**F1RY70 39S ribosomal protein L21, mitochondrial isoform d, Sus scrofa**

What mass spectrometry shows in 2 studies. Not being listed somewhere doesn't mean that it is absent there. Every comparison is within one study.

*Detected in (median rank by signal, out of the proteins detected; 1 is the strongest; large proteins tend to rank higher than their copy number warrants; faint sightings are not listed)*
- duodenum; #1900 of 3500 (1 study)
- ileum; #2100 of 3300 (1 study)
- anterior pituitary cells; #3200 of 6400 (1 study)